**Splicing factor 3B subunit 3 (SF3B3), Gallus gallus**

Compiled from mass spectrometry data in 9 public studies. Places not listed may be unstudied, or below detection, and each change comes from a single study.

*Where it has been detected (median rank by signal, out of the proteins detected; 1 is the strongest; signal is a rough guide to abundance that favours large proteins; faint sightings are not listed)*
- bursa of Fabricius (Gallus gallus with Reticuloendotheliosis virus)	no. 110 of 5600 (1 study)
- DT40 cells	no. 370 of 5100 (2 studies, 330 to 410)
- chondrogenic micromass culture	no. 460 of 5900 (1 study)
- embryonic fibroblasts	no. 400 of 2300 (1 study)
- midbrain	no. 680 of 5800 (1 study)
- brain	no. 790 of 6300 (1 study)
- liver	no. 1300 of 5300 (1 study)

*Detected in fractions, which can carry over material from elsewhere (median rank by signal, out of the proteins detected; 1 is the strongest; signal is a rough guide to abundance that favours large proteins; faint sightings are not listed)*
- DT40 cells, chromatin	no. 68 of 4200 (1 study)

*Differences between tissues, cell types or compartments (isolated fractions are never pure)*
- Gallus gallus embryo cells | migrasomes (collagen) vs cell body | 1.5x lower (n=3)